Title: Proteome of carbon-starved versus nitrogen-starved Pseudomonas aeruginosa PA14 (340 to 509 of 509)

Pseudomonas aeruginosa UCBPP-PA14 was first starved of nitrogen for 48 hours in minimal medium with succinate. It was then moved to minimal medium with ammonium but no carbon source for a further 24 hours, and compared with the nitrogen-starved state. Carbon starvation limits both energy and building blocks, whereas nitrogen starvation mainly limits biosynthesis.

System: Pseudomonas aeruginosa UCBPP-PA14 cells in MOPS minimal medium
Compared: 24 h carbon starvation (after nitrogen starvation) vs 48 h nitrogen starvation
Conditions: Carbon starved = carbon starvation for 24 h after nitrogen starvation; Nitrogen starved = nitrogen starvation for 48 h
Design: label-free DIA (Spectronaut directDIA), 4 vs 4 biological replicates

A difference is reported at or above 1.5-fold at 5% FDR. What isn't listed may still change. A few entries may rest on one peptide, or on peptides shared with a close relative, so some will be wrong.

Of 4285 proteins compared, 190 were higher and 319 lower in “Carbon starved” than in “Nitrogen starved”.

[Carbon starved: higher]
PA14_69980, Putative transcriptional regulator — 1.6x
PA14_11910, MaoC-like domain-containing protein — 1.6x
yecS, Putative permease of ABC transporter — 1.6x
metK, S-adenosylmethionine synthase — 1.6x
PA14_55810, Putative two-component response regulator — 1.6x
PA14_03040, Putative MFS transporter — 1.6x
PA14_69330, Small-conductance mechanosensitive channel — 1.6x
pdhA, Pyruvate dehydrogenase E1 component subunit alpha — 1.6x
PA14_72810, Putative acyl-CoA thioester hydrolase — 1.6x
cysI, Sulfite reductase — 1.6x
PA14_38580, Putative H+/gluconate symporter — 1.6x
capB, Cold acclimation protein B — 1.6x
bioH, Putative biotin biosynthesis protein bioH — 1.6x
ilvI, Acetolactate synthase — 1.6x
PA14_41800, Putative transcriptional regulator — 1.6x
PA14_12260, Uncharacterized protein — 1.6x
PA14_07200, Uncharacterized protein — 1.6x
PA14_42780, Uncharacterized protein — 1.6x
PA14_26730, Putative short-chain dehydrogenase — 1.6x
PA14_13110, Probable medium-chain acyl-CoA ligase — 1.5x
PA14_33420, Putative hydrolase — 1.5x
PA14_27360, Putative enoyl-CoA hydratase — 1.5x
PA14_67840, Putative ABC-type amino acid transporter — 1.5x
PA14_28340, Putative peroxidase — 1.5x
PA14_72140, Putative permease — 1.5x
cstA, Carbon starvation protein — 1.5x
PA14_05580, Nucleotide-diphospho-sugar transferase — 1.5x
pilK, Protein-glutamate O-methyltransferase — 1.5x
PA14_70740, Putative exported protein — 1.5x
gntR, Transcriptional regulator GntR — 1.5x
spuG, Polyamine transport protein PotH — 1.5x
phuU, Putative permease of ABC transporter — 1.5x

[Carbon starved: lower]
PA14_64010, Putative isopentenyldiphosphate isomerase — 2.3x
PA14_34820, Putative regulatory protein — 2.3x
flhA, Flagellar biosynthesis protein FlhA — 2.3x
PA14_11730, Possible protein kinase — 2.3x
flgI, Flagellar P-ring protein — 2.3x
PA14_31160, HTH cro/C1-type domain-containing protein — 2.3x
PA14_49750, Probable MFS transporter — 2.3x
PA14_02700, Putative aminotransferase, class III — 2.3x
PA14_26980, Oxidoreductase molybdopterin-binding domain-containing protein — 2.2x
pilF, Type 4 fimbrial biogenesis protein PilF — 2.2x
PA14_32630, Probable cytochrome P450 — 2.2x
mexI, Probable RND efflux transporter — 2.2x
PA14_16730, DUF72 domain-containing protein — 2.2x
hmgA, Homogentisate 1,2-dioxygenase — 2.2x
PA14_60790, Putative ABC transporter, ATP-binding protein — 2.2x
fliF, Flagellar M-ring protein — 2.2x
yqhC, Putative transcriptional regulator — 2.2x
PA14_53210, DUF2804 domain-containing protein — 2.2x
PA14_03470, Putative response regulator — 2.2x
PA14_03190, DUF2875 domain-containing protein — 2.2x
PA14_45870, Sensor protein — 2.2x
PA14_72210, 3'-phosphate/5'-hydroxy nucleic acid ligase — 2.2x
PA14_44240, Putative glutamine synthetase — 2.1x
PA14_51220, Probable glycosyl transferase — 2.1x
PA14_42860, Bacteriohemerythrin — 2.1x
PA14_20600, DUF3313 domain-containing protein — 2.1x
pcaK, Putative MFS transporter — 2.1x
PA14_68110, Putative multiple antibiotic resistance protein MarR — 2.1x
hisC, Putative aminotransferase — 2.1x
PA14_32770, Secreted protein — 2.1x
selB, Selenocysteine-specific elongation factor — 2.1x
PA14_28050, Putative methyl-accepting chemotaxis protein — 2.1x
PA14_27580, Putative glutathione S-transferase — 2.1x
glnA, Glutamine synthetase — 2x
yqjC, Putative exported protein — 2x
PA14_35810, Phage Gp37/Gp68 family protein — 2x
PA14_29390, Phage_base_V domain-containing protein — 2x
lpxO2, Lipopolysaccharide biosynthetic protein LpxO2 — 2x
PA14_06260, Putative transcriptional regulator, LysR family — 2x
PA14_07140, Uncharacterized protein — 2x
PA14_11490, TIGR02281 family clan AA aspartic protease — 2x
PA14_54130, Probable transcriptional regulator — 2x
PA14_42160, Circularly permuted ATP-grasp type 2 domain-containing protein — 2x
PA14_41450, DUF1289 domain-containing protein — 2x
PA14_03360, DUF3944 domain-containing protein — 2x
PA14_34850, Putative tRNA synthase — 2x
PA14_31840, Putative protease — 2x
PA14_12760, Probable ATP-dependent RNA helicase — 2x
phaC2, Poly(3-hydroxyalkanoic acid) synthase 2 — 2x
PA14_31780, Putative transcriptional regulator, LysR family — 2x
mmsA, Methylmalonate-semialdehyde dehydrogenase — 2x
PA14_01540, Lipoprotein — 2x
PA14_67020, Uncharacterized protein — 1.9x
PA14_43240, Flavin_Reduct domain-containing protein — 1.9x
mqoA, Probable malate:quinone oxidoreductase — 1.9x
PA14_46020, tRNA-uridine aminocarboxypropyltransferase — 1.9x
PA14_58720, Pilus assembly protein — 1.9x
PA14_24990, LprI domain-containing protein — 1.9x
ureG, Urease accessory protein UreG — 1.9x
msrP, Protein-methionine-sulfoxide reductase catalytic subunit MsrP — 1.9x
nagE, Putative Phosphotransferase system, N-acetylglucosamine-specific enzyme IIABC — 1.9x
PA14_15610, AAA_13 domain-containing protein — 1.9x
nasS, Nitrate-binding protein NasS — 1.9x
dnaG, DNA primase — 1.8x
PA14_58820, FAD/FMN-containing dehydrogenase — 1.8x
flgK, Flagellar hook-associated protein 1 — 1.8x
apeB, Probable M18 family aminopeptidase 2 — 1.8x
nasT, Response regulator NasT — 1.8x
PA14_47270, Putative LysR family transcriptional regulator — 1.8x
fliO, Flagellar protein — 1.8x
PA14_27230, Putative transcriptional regulator, MarR family — 1.8x
PA14_02220, Putative chemotaxis transducer — 1.8x
PA14_24260, DUF2797 domain-containing protein — 1.8x
PA14_28000, Lipoprotein — 1.8x
PA14_73140, Putative cyclopropan-fatty-acyl-phospholipid synthase — 1.8x
PA14_56450, Putative amidase — 1.8x
ppiC2, Peptidyl-prolyl cis-trans isomerase C2 — 1.8x
atsR, Putative binding protein component of ABC transporter — 1.8x
PA14_35230, Putative efflux protein — 1.7x
merA, Mercuric reductase — 1.7x
alkA, DNA-3-methyladenine glycosidase II — 1.7x
lipB, Octanoyltransferase — 1.7x
PA14_56990, Chromosome partitioning protein ParB — 1.7x
PA14_46810, Putative sigma-70 factor, ECF subfamily — 1.7x
alkB, Putative alkylated DNA repair protein — 1.7x
PA14_13050, DUF2474 domain-containing protein — 1.7x
PA14_50330, Methyltranfer_dom domain-containing protein — 1.7x
PA14_07380, DUF6985 domain-containing protein — 1.7x
PA14_00990, ImpA_N domain-containing protein — 1.7x
PA14_56190, DUF4124 domain-containing protein — 1.7x
grx, Glutaredoxin — 1.7x
PA14_09580, NMO domain-containing protein — 1.7x
trpR, Putative transcriptional regulator — 1.7x
arnB, UDP-4-amino-4-deoxy-L-arabinose--oxoglutarate aminotransferase — 1.7x
PA14_43310, DUF4893 domain-containing protein — 1.7x
PA14_61990, Chromosome partitioning protein ParA — 1.7x
PA14_13420, Inhibitor of vertebrate lysozyme — 1.7x
cadA, Putative metal-transporting P-type ATPase — 1.7x
PA14_11350, Methyltransferase — 1.7x
PA14_43130, Putative aminotransferase — 1.7x
PA14_63330, Putative glycerolphosphodiesterase — 1.7x
PA14_46030, Putative chemotaxis transducer — 1.7x
PA14_30980, Secreted protein — 1.7x
PA14_17690, Putative glutamate synthase, large subunit — 1.7x
PA14_67540, Methyltransf_25 domain-containing protein — 1.6x
PA14_59845, DUF2845 domain-containing protein — 1.6x
pauA, Pimeloyl-CoA synthetase — 1.6x
PA14_19340, Histidine kinase — 1.6x
PA14_22530, Putative glutathione S-transferase — 1.6x
PA14_31850, Putative protease — 1.6x
flgE, Flagellar hook protein FlgE — 1.6x
bfrB, Bacterioferritin — 1.6x
ppkB, Putative serine/threonine-protein kinase — 1.6x
PA14_36500, Putative cellulase — 1.6x
PA14_53090, Probable transcriptional regulator — 1.6x
ygiM, Putative SH3 domain protein — 1.6x
PA14_54640, Probable enoyl-CoA hydratase/isomerase — 1.6x
soxA, Sarcosine oxidase alpha subunit — 1.6x
pbpA, Peptidoglycan D,D-transpeptidase MrdA — 1.6x
yeaG, Uncharacterized protein — 1.6x
soxR, Redox-sensitive transcriptional activator SoxR — 1.6x
PA14_66000, Putative oxidoreductase — 1.6x
tusA, Sulfur carrier protein TusA — 1.6x
rlmN, Dual-specificity RNA methyltransferase RlmN — 1.6x
phoP, Two-component response regulator PhoP — 1.5x
PA14_13690, Putative methyltransferase — 1.5x
morA, Motility regulator — 1.5x
nagF, Phosphoenolpyruvate--protein phosphotransferase — 1.5x
katE, Catalase — 1.5x
fumC1, Fumarate hydratase class II — 1.5x
amiE, Aliphatic amidase — 1.5x
poxB, Pyruvate dehydrogenase (Cytochrome) — 1.5x
glgE, Alpha-1,4-glucan:maltose-1-phosphate maltosyltransferase — 1.5x
PA14_03210, Secreted protein — 1.5x
PA14_34670, Putative enzyme of the cupin superfamily — 1.5x
PA14_57950, Putative ribosomal subunit interface protein — 1.5x
PA14_51600, Uncharacterized protein — 1.5x
PA14_02290, Putative transcriptional regulator, LysR family — 1.5x